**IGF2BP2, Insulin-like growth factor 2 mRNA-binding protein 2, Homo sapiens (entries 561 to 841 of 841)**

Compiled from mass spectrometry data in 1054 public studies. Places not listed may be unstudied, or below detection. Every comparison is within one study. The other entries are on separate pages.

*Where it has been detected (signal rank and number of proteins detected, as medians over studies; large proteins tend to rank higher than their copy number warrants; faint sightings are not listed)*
- 2-cell embryo; #2700 of 6100 (1 study)
- breast tumor; #2200 of 4100 (1 study)
- liver spheroids; #2600 of 5900 (1 study)
- patient-derived tumoroids; #2800 of 6600 (1 study)
- CaOV3 cells; #2400 of 5000 (1 study)
- nasal mucosa; #2200 of 4000 (1 study)
- differentiated neural progenitor cells; #2600 of 5900 (1 study)
- monocytes; #1900 of 3000 (3 studies, 1800 to 2000)
- adrenal gland; #2900 of 6900 (2 studies, 2100 to 3700)
- monocyte-derived mature dendritic cells (Homo sapiens with Human alphaherpesvirus 2); #2200 of 3900 (1 study)
- jejunal enterocytes; #2700 of 6200 (1 study)
- mature monocyte-derived dendritic cells (Homo sapiens with human herpesvirus 2); #2200 of 3800 (1 study)
- H1975 cells; #1900 of 3000 (1 study)
- monocyte-derived mature dendritic cells (Homo sapiens with Human alphaherpesvirus 1); #2200 of 3900 (1 study)
- thyroid gland; #2200 of 4100 (2 studies, 2000 to 2500)
- colon mucosa; #2200 of 3700 (4 studies, 2000 to 2500)
- cartilage chondrocytes; #2000 of 3100 (1 study)
- LP-1 cells; #3200 of 8100 (1 study)
- vertebra bone marrow; #2600 of 5400 (1 study)
- QH cells; #2100 of 3500 (1 study)
- T47D cells; #2700 of 5600 (3 studies, 1900 to 3000)
- jejunal mucosa; #2900 of 6400 (1 study)
- A549 cells; #3000 of 6900 (19 studies, middle half 2500 to 3400)
- mature monocyte-derived dendritic cells; #2200 of 3800 (1 study)
- lung adenocarcinoma cells; #3100 of 7100 (2 studies, 2000 to 4100)
- MNT-1 cells; #2200 of 3600 (1 study)
- SET-2 cells; #2800 of 5900 (1 study)
- pelvis; #2700 of 5400 (1 study)
- kidney cortex; #2900 of 6200 (1 study)
- prostate tumor orthograft (Homo sapiens with Mus musculus); #2100 of 3000 (1 study)
- head and neck squamous cell carcinoma tumor; #3600 of 9200 (1 study)
- SCaBER cells; #2800 of 5400 (1 study)
- pancreatic tumor; #3500 of 8200 (2 studies, 2700 to 4300)
- SK-BR-3 cells; #2800 of 5600 (1 study)
- MCF7 cells; #3300 of 7300 (6 studies, 2300 to 5700)
- bile duct; #2600 of 4600 (1 study)
- monocyte-derived mature dendritic cells; #2400 of 3900 (1 study)
- monocyte-derived macrophages; #2900 of 5800 (3 studies, 2600 to 3700)
- SK-MEL-239 cells; #2600 of 4700 (1 study)
- left ventricle; #3100 of 6200 (3 studies, 2200 to 3600)
- skull; #2800 of 5100 (1 study)
- pancreatic islets; #2700 of 4700 (1 study)
- pancreatic stroma; #2900 of 5300 (1 study)
- kidney tubulointerstitium; #3300 of 6800 (1 study)
- interventricular septum; #3000 of 5400 (1 study)
- right atrium; #3000 of 5200 (2 studies, 2800 to 3100)
- GP2d cells; #3300 of 6200 (1 study)
- MEL202 R625G-DEG cells; #3700 of 7900 (1 study)
- kidney; #3100 of 5400 (2 studies, 2900 to 3300)
- mature monocyte-derived dendritic cells (Homo sapiens with human herpesvirus 1); #2600 of 3800 (1 study)
- NCI-H23 cells; #3100 of 5400 (2 studies, 1100 to 5100)
- 22Rv1 cells; #3000 of 5200 (7 studies, 1000 to 5000)
- valve interstitial cells; #3700 of 7600 (1 study)
- NCI-H929 cells; #4000 of 8500 (1 study)
- endometrium; #2700 of 4000 (1 study)
- pancreatic neuroendocrine neoplasm; #3700 of 7000 (1 study)
- pelvis bone marrow; #3300 of 5500 (1 study)
- left atrium; #3200 of 5300 (1 study)
- VCaP cells; #4200 of 7100 (1 study)
- myocardium; #3900 of 6000 (1 study)
- NALM-6 cells; #4600 of 8100 (1 study)
- Ramos cells; #4200 of 6600 (1 study)
- exocrine pancreas parenchyma; #4100 of 5900 (1 study)
- medulloblastoma; #4600 of 7200 (1 study)
- thoracic aorta; #4700 of 6800 (1 study)
- Jurkat cells; #5100 of 7500 (1 study)

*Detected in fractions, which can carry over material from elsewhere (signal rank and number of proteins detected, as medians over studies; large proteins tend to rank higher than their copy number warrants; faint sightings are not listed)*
- SW1353 cells, ribosomes; #54 of 360 (1 study)
- H1299 cells, nuclear inclusions; #200 of 3300 (1 study)
- HEK293F cells, sucrose cushion pellet; #160 of 2000 (1 study)
- fibroblasts, ribosomes; #81 of 400 (1 study)
- kidney organoids, extracellular matrix; #250 of 3500 (1 study)
- fibroblasts, organelles; #400 of 6700 (1 study)
- fibroblasts, organelles (Homo sapiens with Murine respirovirus); #410 of 6700 (1 study)
- iPSC-derived cortical neurons, insoluble fraction; #280 of 3200 (1 study)
- lung fibroblasts, extracellular matrix; #150 of 850 (1 study)
- mammary epithelial cells, ribosomes; #160 of 880 (1 study)
- trophectoderm stem cells, nanovesicles; #250 of 2100 (1 study)
- fetal cortex cerebroids, soluble ECM fraction; #300 of 2800 (1 study)
- NCCIT cells, membranes; #350 of 3400 (1 study)
- IMR-90 cells, insoluble fraction; #540 of 7300 (1 study)
- kidney organoids, cellular fraction; #500 of 4100 (1 study)
- LAPC-4 cells, extracellular vesicles; #580 of 5600 (1 study)
- IMR-90 cells, soluble fraction; #670 of 7100 (1 study)
- iPSC-derived cardiac fibroblast matrix, decellularized extracellular matrix; #680 of 5700 (1 study)
- Expi293F cells, extracellular vesicles; #520 of 2900 (1 study)
- NCI-H358 cells in decellularized lung scaffold, extracellular matrix extract (Homo sapiens with Rattus norvegicus); #540 of 3000 (1 study)
- HCT116 cells, nucleus; #590 of 3100 (4 studies, 340 to 1000)
- fetal cortex cerebroids, cellular CHAPS-soluble fraction; #560 of 2700 (1 study)
- HCT116 cells, membranes; #600 of 3100 (2 studies, 480 to 710)
- HCT116 cells, cytoplasm; #590 of 3000 (2 studies, 280 to 900)
- foreskin fibroblasts, nucleus; #730 of 4500 (1 study)
- BEAS-2B cells, nucleus; #680 of 3600 (1 study)
- foreskin fibroblasts, cytoplasm; #900 of 5900 (1 study)
- fibroblasts, nucleus (Homo sapiens with Murine respirovirus); #960 of 6600 (1 study)
- HEK293F cells, cytoplasm; #900 of 5700 (1 study)
- fibroblasts, nucleus; #990 of 6600 (1 study)
- engineered vascular tissue, ECM-enriched extract (guanidine); #1100 of 7800 (1 study)
- HEK293F cells, nucleus; #910 of 5100 (1 study)
- U2OS cells, microtubule-enriched residue; #690 of 2800 (1 study)
- rhabdomyosarcoma cells, membranes; #870 of 4500 (1 study)
- U2OS cells, chromatin; #790 of 3600 (2 studies, 330 to 1200)
- HEK293F cells, cytosol; #700 of 2900 (1 study)
- MDA-MB-231 cells, nucleus; #910 of 4600 (1 study)
- virions (Human betaherpesvirus 5 with Homo sapiens); #650 of 2300 (2 studies, 480 to 820)
- RPE1 cells, DNA-protein cross-links; #640 of 2200 (1 study)
- HEK293 cells, exported nanoparticle-condensate complexes; #720 of 2500 (1 study)
- PC-3 cells, membranes; #980 of 4600 (1 study)
- RPE1 cells, chromatin; #990 of 4600 (1 study)
- SK-N-BE(2)-C cells, plasma membrane; #1000 of 4900 (1 study)
- K562 cells, NP-40-soluble fraction; #1100 of 5400 (1 study)
- U2OS cells, nucleus; #860 of 3100 (1 study)
- MDA-MB-231 cells, cytosol; #1000 of 4200 (1 study)
- HEK293F cells, microsomes; #930 of 3500 (1 study)
- umbilical vein endothelial cells, mitochondria; #870 of 2900 (1 study)
- virions (Zaire ebolavirus with Homo sapiens); #930 of 3300 (1 study)
- HEK293T cells, microsomes; #1300 of 6400 (1 study)
- Huh7 cells, cytoplasm; #1300 of 5700 (1 study)
- HEK293 cells, mitochondria; #1400 of 7000 (2 studies, 1300 to 1600)
- PC-3 cells, extracellular vesicles; #1000 of 3600 (1 study)
- iPSC-derived astrocytes, extracellular vesicles (Homo sapiens with JC polyomavirus); #1100 of 3600 (1 study)
- BEAS-2B cells, cytoplasm; #1100 of 3800 (1 study)
- engineered vascular tissue, soluble extract; #1700 of 8100 (1 study)
- fibroblasts, cytosol; #1500 of 6100 (1 study)
- fibroblasts, cytosol (Homo sapiens with Murine respirovirus); #1600 of 5900 (1 study)

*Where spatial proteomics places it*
- nucleus; U2OS cells, NCI-H1568 cells, NCI-H1975 cells, NCI-H2009 cells, NCI-H727 cells, THP-1 cells

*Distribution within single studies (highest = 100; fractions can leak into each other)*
- thyroid cancer cells 100, pleura cancer cell lines 72, liver cancer cell lines 66, endometrium cancer cell lines 61, down to prostate cancer cell lines 16
- PC-3 cells 100, ABC-1 cells 24
- HCC1569 cells 100, HCC1937 cells 73, BT-549 cells 69, HCC1954 cells 62, down to SK-BR-3 cells 21
- CAL-51 cells 100, HCC1143 cells 67, HCC38 cells 47, MDA-MB-157 cells 46, down to T47D cells 19
- HCC1599 cells 100, MDA-MB-231 cells 96, BT-549 cells 89, SUM185PE cells 67, down to MDA-MB-453 cells 32
- neural progenitor cells 100, cortical neurons 39, induced pluripotent stem cells 36
- liver sinusoidal endothelial cells 100, hepatic stellate cells 58, Kupffer cells 14
- Caki-1 cells 100, ACHN cells 60, Caki-2 cells 49, ECRF24 cells 41, down to A-498 cells 1
- BEL-1 cells cell surface 100, KOPN-8 cells cell surface 97
- MM1 cells 100, Kasumi-1 cells 90, THP-1 cells 84, ME-1 cells 82, down to ML-2 cells 1
- SK-MEL-1 cells 100, A375 cells 89, G-361 cells 75, SH-4 cells 54, down to SK-MEL-3 cells 38
- Kasumi-10 cells 100, KOPN-8 cells 76, TMD5 cells 72, NALM-16 cells 70, down to MHH-CALL-3 cells 2
- SU.86.86 cells 100, TT cells 56, KYSE-270 cells 39, COR-L24 cells 14
- fractions of trophectoderm stem cells: nanovesicles 100, whole 55, extracellular vesicles 29
- CAL-33 cells 100, HEK293T cells 35, SK-N-AS cells 35, Jurkat cells 5
- HCT116 cells 100, U2OS cells 80, HEK293T cells 72, RPE1 cells 44
- HepG2 cells 100, Hep3B cells 78, Huh7 cells 74, HuH-6 cells 74, down to HuH-1 cells 23
- SK-MEL-2 cells 100, A431 cells 80, LPS141 cells 69, SK-MEL-147 cells 57, down to Jurkat cells 2
- SW1990 cells 100, Panc 10.05 cells 61, PANC-1 cells 42, AsPC-1 cells 39, down to HPAC cells 29
- HepG2 cells 100, HEK293 cells 69, RKO cells 50, GAMG cells 49, down to LNCaP cells 1
- HepG2 cells 100, Hep3B cells 78, Huh7 cells 75, Huh-6 cells 74, down to HuH-1 cells 24
- astrocytes 100, GIN8 cells 38, GIN31 cells 37, GIN28 cells 24
- astrocytes membranes 100, GIN8 cells membranes 40, GIN31 cells membranes 36, GIN28 cells membranes 17
- IGROV1 cells 100, A2780 cells 76, NIH:OVCAR-3 cells 74, KURAMOCHI cells 64, down to CaOV3 cells 29
- NOMO-1 cells 100, MOLM-16 cells 27, K562 cells 22
- MCF10A cells 100, BT-549 cells 76, MDA-MB-231 cells 46
- fractions of HEK293T cells: microsomes 100, whole 48, REEP5-positive ER membrane vesicles 47
- fractions of HEK293T cells: microsomes 100, SEC61b-positive ER membrane vesicles 27, whole 27
- fractions of MDA-MB-231 cells: small extracellular vesicles 100, blebbisomes 76, motile vesicles 43, large extracellular vesicles 22

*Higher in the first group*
- PeS-9 (4 µM, 48 h) vs DMSO vehicle [human 22Rv1 prostate cancer cells]: quantified only in PeS-9 48 h (n=3)
- doxycycline-induced EWSR1-FLI1 knockdown vs untreated [human A673 Ewing sarcoma cells with doxycycline-inducible EWSR1-FLI1 shRNA]: 1.5-fold (n=3)
- adrenocortical tumour vs normal adrenal tissue [adrenal gland tissue from children]: 2-fold (n=32)
- 50 µM morphine (24 h) vs untreated [extracellular vesicles released by primary human brain microvascular endothelial cells grown in culture]: 2.2-fold (n=3)
- development group (neonates and infants) vs children and adults [brain microvessels isolated from post-mortem human cortex]: 5.1-fold (n=10)
- primary colorectal cancer tumour vs normal colon tissue [formalin-fixed paraffin-embedded tissue from colorectal cancer patients]: 1.5-fold (n=16)
- primary colorectal carcinoma vs normal adjacent mucosa [colon tissue of patients with metastatic colorectal cancer]: 2.5-fold (n=4)
- cysteine vs untreated [human cultured cells]: 1.6-fold (n=3)
- embryoid bodies vs iPSCs [embryoid bodies differentiated from human hi12 iPSCs vs human hi12 induced pluripotent stem cells]: 1.5-fold (n=3)
- embryoid body differentiation vs undifferentiated stem cells [embryoid bodies differentiated from human H9 embryonic stem cells vs human H9 embryonic stem cells]: 1.5-fold (n=3)
- embryoid body differentiation vs undifferentiated stem cells [embryoid bodies differentiated from human HS980 embryonic stem cells vs human HS980 embryonic stem cells]: 1.5-fold (n=3)
- Barrett's esophagus vs normal esophagus [esophageal biopsies from humans]: 1.7-fold (n=5)
- neoplastic parenchyma vs histologically healthy acinar parenchyma [microdissected parenchymal regions of pancreas from pancreatic ductal adenocarcinoma patients]: 3.8-fold (n=9)
- GTPBP8 knockout vs wild type [mitochondria isolated from human HEK293 cells]: 1.6-fold (n=3)
- chronic heat stress 39 °C for 4 days vs 37 °C, Hsp90α knockout [human HEK293T cells]: 1.8-fold (n=3)
- chronic heat stress 39 °C for 4 days vs 37 °C, Hsp90β knockout [human HEK293T cells]: 1.7-fold (n=3)
- day 12 of hepatogenic differentiation vs day 0 undifferentiated [human induced pluripotent stem cells undergoing hepatogenic differentiation]: 1.8-fold (n=4)
- day 12 of HC3X differentiation vs day 0 undifferentiated [human induced pluripotent stem cells undergoing hepatogenic differentiation]: 1.6-fold (n=4)
- day 20 of HC3X differentiation vs day 0 undifferentiated [human induced pluripotent stem cells undergoing hepatogenic differentiation]: 1.6-fold (n=4)
- HNF4A DNA-binding domain deletion vs wild type, at day 16 [immature hepatocytes (day 16 of differentiation) derived from human embryonic stem cells]: 1.7-fold (n=4)
- venetoclax-azacitidine resistant subline vs parental [human HL-60 acute myeloid leukemia cells]: 4.3-fold (n=4)
- poliovirus (4 h) vs mock [polysomes isolated from human Huh7 cells]: 1.5-fold (n=3)
- IGF2BP2-HA overexpression vs empty vector, mock-infected [human Huh7.5 hepatoma cells transduced with lentivirus]: 11-fold (n=5)
- induced hepatocytes vs iPSCs, both control [induced hepatocytes differentiated from human iPSCs in culture vs human induced pluripotent stem cells]: 3.3-fold (n=5)
- Ngn2-induced neurons (18 days) vs hiPSCs [human hiPSC-derived Ngn2-induced neurons vs human hiPSCs]: 3.1-fold (n=2)
- day 8 vs day 0 of neuronal differentiation [H9 human embryonic stem cells differentiating into induced neurons by NGN2 induction]: 1.4-fold (n=2)
- day 10 vs day 0 of neuronal differentiation [H9 human embryonic stem cells differentiating into induced neurons by NGN2 induction]: 1.4-fold (n=2)
- 9 days of differentiation vs undifferentiated iPSCs [human iPSC-derived NGN2-induced glial-free excitatory neurons (igNeurons) differentiated from iPSCs]: 1.9-fold (n=3)
- day 7 of neuronal induction vs undifferentiated iPSCs [human iPSC-derived cells carrying doxycycline-inducible NGN2, cultured feeder-free]: 1.9-fold (n=3)
- day 14 of neuronal induction vs undifferentiated iPSCs [human iPSC-derived cells carrying doxycycline-inducible NGN2, cultured feeder-free]: 2.1-fold (n=3)
- iPSC 201B7 vs parental dermal fibroblasts [human induced pluripotent stem cells 201B7 vs human dermal fibroblasts HDF1388 in culture]: 1.8-fold (n=3)
- iPSC-derived endothelial cells (day 21) vs undifferentiated iPSCs [human iPSC-derived endothelial cells vs human induced pluripotent stem cells]: 2-fold (n=3)
- day 17 of differentiation vs day 0 [human induced pluripotent stem cells differentiated into keratinocytes in culture]: 1.6-fold (n=5)
- day 7 of neuronal differentiation vs undifferentiated iPSCs [human KOLF2.1J iPSCs differentiated into neurons in culture]: 1.5-fold (n=5)
- day 11 of differentiation vs day 0 iPSCs [human Ff-I01 iPSCs differentiated into hepatocyte-like cells in 2D culture]: 1.6-fold (n=3)
- day 13 of differentiation vs day 0 iPSCs [human Ff-I01 iPSCs differentiated into hepatocyte-like cells in 2D culture]: 1.5-fold (n=3)
- day 17 of differentiation vs day 0 iPSCs [human Ff-I01 iPSCs differentiated into hepatocyte-like cells in 2D culture]: 1.4-fold (n=2)
- chronic BRAF-inhibitor resistant vs parental, both DMSO-treated [human K029A melanoma cells]: 1.3-fold (n=3)
- imatinib-resistant ImR vs parental K562, both drug-free [human K562 chronic myeloid leukemia cells and their imatinib-resistant derivative ImR]: 1.6-fold (n=4)
- hepatocellular carcinoma tumor vs adjacent non-tumor tissue [liver tissue from patients with hepatocellular carcinoma]: 3.9-fold (n=124)
- liver metastasis vs normal adjacent colon mucosa [liver tissue of patients with metastatic colorectal cancer vs colon tissue of patients with metastatic colorectal cancer]: 3.2-fold (n=4)
- lymphocyte-rich hepatocellular carcinoma vs adjacent normal tissue [formalin-fixed paraffin-embedded liver tissue from patients with hepatocellular carcinoma]: 2.2-fold (n=13)
- day 15 of differentiation vs day 0, wild type [human LUHMES cells differentiated towards neurons in culture]: 1.7-fold (n=3)
- squamous cell carcinoma vs adenocarcinoma [early-stage non-small cell lung cancer tumours]: 2-fold (n=32)
- doxycycline-induced expanded PABPN1 (Ala16) vs vehicle [cytosolic fraction of human MB135 myoblasts with inducible PABPN1 Ala16]: 1.9-fold (n=3)
- doxycycline-induced expanded PABPN1 (Ala16) vs vehicle [soluble nuclear fraction of human MB135 myoblasts with inducible PABPN1 Ala16]: 2.4-fold (n=3)
- doxycycline-induced expanded PABPN1 (Ala16) vs vehicle [insoluble fraction of human MB135 myoblasts with inducible PABPN1 Ala16]: 3.2-fold (n=3)
- FGF2 (24 h) vs control [human MCF-7 breast cancer cells]: 1.5-fold (n=3)
- FGF4 (24 h) vs control [human MCF-7 breast cancer cells]: 1.7-fold (n=3)
- CPYPP (10 µM, 24 h) vs untreated [human MDA-MB-435 cells]: 1.5-fold (n=2)
- doxycycline-induced EWSR1-FLI1 knockdown vs untreated [human MHH-ES-1 Ewing sarcoma cells with doxycycline-inducible EWSR1-FLI1 shRNA]: 1.6-fold (n=3)
- neural progenitor cells vs pluripotent stem cells [neural progenitor cells differentiated from human induced pluripotent stem cells vs human induced pluripotent stem cells]: 2.8-fold (n=6)
- day 21 neural stem cells vs day 0 iPSCs [3D neural stem cell spheroids derived from human SBAD2 iPSCs by neural induction vs human SBAD2 induced pluripotent stem cells]: 2.7-fold (n=5)
- EZH2 inhibitor vs DMSO [human OCI-Ly18 diffuse large B cell lymphoma cells]: 2.6-fold (n=4)
- DOT1L inhibitor plus EZH2 inhibitor vs DMSO [human OCI-Ly18 diffuse large B cell lymphoma cells]: 1.6-fold (n=4)
- 4 days vs 0 min of differentiation [human pluripotent stem cells differentiating into cerebral organoids]: 1.5-fold (n=4)
- 8 days vs 0 min of differentiation [human pluripotent stem cells differentiating into cerebral organoids]: 1.6-fold (n=4)
- MZ1-resistant vs parental [human SUM159 breast cancer cells]: 1.8-fold (n=4)
- acidic pH 6.4 vs pH 7.4, both in hypoxia [human SW1222 colorectal cancer cells]: 1.8-fold (n=3)
- TBXT-inhibiting DARPin D4 vs control DARPin E3_5, both with non-targeting sgRNA [human UM-Chor1 chordoma cells expressing Cas9]: 1.8-fold (n=3)
- TBXT-inhibiting DARPin D4 vs control DARPin E3_5, both with IGFBP3 knockout [human UM-Chor1 chordoma cells expressing Cas9]: 1.8-fold (n=3)

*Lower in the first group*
- 22Rv1 prostate cancer cells vs benign RWPE-1 cells, both in MEM [human 22Rv1 prostate cancer cells vs human RWPE-1 benign prostate epithelial cells]: 3.4-fold (n=3)
- term vs second trimester gestation [extracellular vesicles isolated from human amniotic fluid]: 2.1-fold (n=6)
- ulcerative colitis affected area vs control [ascending colon biopsies from pediatric patients]: 5.9-fold (n=30)
- osteogenic induction for 14 days vs growth medium (day 0), mock control cells [human ASC/TERT1 adipose-derived mesenchymal stem cells carrying an empty vector]: 1.7-fold (n=3)
- ARDS vs healthy control [sorted CD14++CD16- classical blood monocytes of adults]: 3.7-fold (n=4)
- neurons vs neural progenitor cells [cortical neurons differentiated from human induced pluripotent stem cells vs neural progenitor cells differentiated from human induced pluripotent stem cells]: 2.7-fold (n=6)
- cortical organoids (IDMA medium) vs undifferentiated iPSCs [10-week cortical organoids differentiated from human induced pluripotent stem cells vs human induced pluripotent stem cells (UCLiOO017-A-1 line)]: 1.5-fold (n=3)
- rosiglitazone vs solvent control [adipocytes differentiated in culture from stromal vascular fraction cells of human subcutaneous adipose tissue]: 1.6-fold (n=7)
- BRG1 knockout after 8 months vs early time point [human HCT116 colorectal cancer cells]: 1.4-fold (n=2)
- CSC-enriched spheroids in serum-free 3D culture vs adherent parental cells in serum-containing medium [human HCT116 colorectal cancer cells]: 1.8-fold (n=3)
- cysteine-free medium vs complete medium (24 h) [human HEK293T cells]: 1.6-fold (n=4)
- HCMV infection (72 h) vs mock, in wild-type cells [human HFF-1 foreskin fibroblasts]: 1.7-fold (n=4)
- CD44 siRNA knockdown vs control [human Hs578T breast cancer cells]: 1.5-fold (n=3)
- day 1 vs day 0 of neuronal differentiation [H9 human embryonic stem cells differentiating into induced neurons by NGN2 induction]: 1.5-fold (n=2)
- day 2 vs day 0 of neuronal differentiation [H9 human embryonic stem cells differentiating into induced neurons by NGN2 induction]: 1.4-fold (n=2)
- day 60 vs day 5 of maturation, wild type [human iPSC-derived cardiomyocytes]: 2.6-fold (n=3)
- day 60 vs day 5 of maturation, cTnC D65A mutant [human iPSC-derived cardiomyocytes]: 4.1-fold (n=3)
- ATP6V1E1 knockdown vs non-targeting control [lysosomes isolated by Lyso-IP from human K562 CRISPRi cells (total lysosomal extract)]: 1.4-fold (n=3)
- day 34 vs day 22 of differentiation [kidney organoids differentiated from human induced pluripotent stem cells]: 1.7-fold (n=3)
- MALAT1 knockdown vs negative control [human LM3 hepatocellular carcinoma cells]: quantified only in control (n=3)
- LNCaP prostate cancer cells vs benign RWPE-1 cells, both in MEM [human LNCaP prostate cancer cells vs human RWPE-1 benign prostate epithelial cells]: 10-fold (n=3)
- M1 macrophages vs monocytes [monocyte-derived myeloid cells from healthy human blood donors vs monocytes from healthy human blood donors]: 2.4-fold (n=3)
- M2 macrophages vs monocytes [monocyte-derived myeloid cells from healthy human blood donors vs monocytes from healthy human blood donors]: 2-fold (n=3)
- STARD7 shRNA knockdown vs control shRNA [human MCF7 breast cancer cells]: 2.2-fold (n=3)
- MDA-MB-231 triple-negative breast cancer cells vs non-tumorigenic MCF-10A cells [human MDA-MB-231 breast cancer cells vs human MCF-10A breast epithelial cells]: 2.2-fold (n=9)
- wild-type COX4I1 cDNA vs empty vector [mitochondria isolated from COX4I1-knockout human MOLM-13 leukemia cells]: 1.3-fold (n=3)
- CAF-induced MDSC vs immature dendritic cells [monocyte-derived myeloid cells from healthy human blood donors]: 2.2-fold (n=3)
- differentiation medium vs proliferation medium [immortalized human skeletal muscle cells (7304.1 line) in differentiation medium vs immortalized human skeletal muscle cells (7304.1 line) in proliferation medium]: 1.9-fold (n=3)
- day 120 vs day 40 in hSYN1::dTomato+ neurons [hSYN1::dTomato-positive cells FACS-sorted from telencephalic organoids grown from human H9 dual reporter stem cells]: 2-fold (n=3)
- long-term zinc treatment vs untreated [human PC-3 prostate cancer cells]: 2.1-fold (n=3)
- palbociclib alone (enlarged) vs palbociclib plus Torin1 for 6 days [human RPE1 cells arrested in G1 with palbociclib]: 1.6-fold (n=3)
- 500 nM decitabine vs untreated [human SKOV3-IP1 ovarian cancer cells]: 1.8-fold (n=3)

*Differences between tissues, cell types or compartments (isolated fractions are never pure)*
- CAF secretome vs colorectal cancer cell secretome [Homo sapiens culture medium]: 1.4-fold higher (n=9)
- nucleus vs cytoplasm in mock-infected cells [Homo sapiens cultured cells]: 2.8-fold higher (n=4)
- cultured fibroblasts vs cultured keratinocytes [Homo sapiens]: 3.8-fold lower (n=5)
- fibroblasts vs iPSCs [Homo sapiens]: 1.7-fold higher (n=3)
- nuclear vs cytoplasmic fraction, mock-infected [Homo sapiens foreskin fibroblasts]: 1.6-fold higher (n=3)
- HCT116 vs HCT15 cells, both with BSA vehicle [Homo sapiens]: 1.8-fold higher (n=6)
- microsomes vs cell lysate [human HEK293T cells expressing cleavable epitope-tagged REEP5]: 2-fold higher (n=3)
- microsomes vs cell lysate [human HEK293T cells expressing cleavable epitope-tagged SEC61b]: 3.6-fold higher (n=3)
- hepatic stellate cells vs hepatocytes [Homo sapiens]: quantified only in Stellate cells (n=3)
- HepG2 cells vs PH5CH hepatocytes [Homo sapiens]: 2.1-fold higher (n=3)
- Huh-7 Lunet hepatoma cells vs HEK293 cells [Homo sapiens]: 1.7-fold higher (n=4)
- neurites vs somata, wild-type ZNF804A [Homo sapiens iPSC-derived cortical neurons]: 1.7-fold lower (n=5)
- KURAMOCHI vs CAOV3 cells [Homo sapiens]: 2.2-fold higher (n=6)
- MCF-7 vs HEK293 cells [Homo sapiens]: 24-fold lower (n=3)
- MoVes vs small EVs [extracellular vesicles from human MDA-MB-231 breast cancer cells]: 2.3-fold lower (n=3)
- ductal organoids vs exocrine tissue [Homo sapiens]: 9.9-fold higher (n=2)
- PC3 vs 22RV1 cells, both vehicle controls in full medium [Homo sapiens]: 6.1-fold higher (n=2)
- extracellular vesicles vs whole cell lysate [Homo sapiens trophectoderm stem cells]: 1.8-fold lower (n=6)

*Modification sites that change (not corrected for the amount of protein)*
- S11 phosphorylation (Q9Y6M1): 10% serum (10 min) vs untreated [human ML-1 cells]: 4.8-fold lower (n=4)
- S161 phosphorylation (Q9Y6M1): cisplatin for 24 h vs untreated, V5-CT45 cells [human OVCAR5 ovarian cancer cells]: 87-fold higher (n=4)
- S161 phosphorylation (Q9Y6M1): 2 µM rosiglitazone vs solvent control [differentiated human SGBS adipocytes at day 12]: 1.5-fold lower (n=4)
- S162 phosphorylation (Q9Y6M1): CT45 siRNA vs control siRNA, untreated [human 59M ovarian cancer cells]: 1.7-fold higher (n=4)
- S162 phosphorylation (Q9Y6M1): CRP-XL (10 µg/ml, 5 min) vs resting [washed blood platelets from healthy adult volunteers]: 1.4-fold lower (n=5)
- S162 phosphorylation (Q9Y6M1): DYRK1A(WT)-SFB overexpression vs parental [human RPE-1 retinal pigment epithelial cells]: 1.4-fold higher (n=4)
- S162 phosphorylation (Q9Y6M1): 2 µM rosiglitazone vs solvent control [differentiated human SGBS adipocytes at day 12]: 1.7-fold lower (n=4)
- S164 phosphorylation (Q9Y6M1): okadaic acid vs untreated [human retinal pigment epithelial cells]: 2.5-fold higher (n=3)
- S164 phosphorylation (Q9Y6M1): DYRK1B-SFB overexpression (doxycycline, 36 h) vs DYRK1B control line [human RPE1 epithelial cells]: 1.7-fold higher (n=2)
- S164 phosphorylation (Q9Y6M1): DYRK1A(WT)-SFB overexpression vs parental [human RPE-1 retinal pigment epithelial cells]: 1.8-fold higher (n=4)
- S164 phosphorylation (Q9Y6M1): kinase-dead DYRK1A(K188R)-SFB vs wild-type DYRK1A-SFB overexpression [human RPE-1 retinal pigment epithelial cells]: 1.7-fold lower (n=4)
- S164 phosphorylation (Q9Y6M1): hypoxia and glucose deprivation vs normoxia and glucose-replete [human T24 bladder cancer cells]: 1.9-fold higher (n=3)
- S187 phosphorylation (Q9Y6M1): monkeypox virus infection (24 h) vs mock [human foreskin fibroblast HFF-1 cells]: quantified only in MPXV 24 h (n=5)
- S598 phosphorylation (Q9Y6M1): vvDD-IL2 vaccinia virus infection vs mock [human PANC-1 pancreatic carcinoma cells]: 9.8-fold higher (n=4)
- T309 phosphorylation (Q9Y6M1): 10% serum (10 min) vs untreated [human HepG2 cells]: 42-fold lower (n=4)
- T309 phosphorylation (Q9Y6M1): 10% serum (10 min) vs untreated [human MIA PaCa-2 cells]: 11-fold higher (n=4)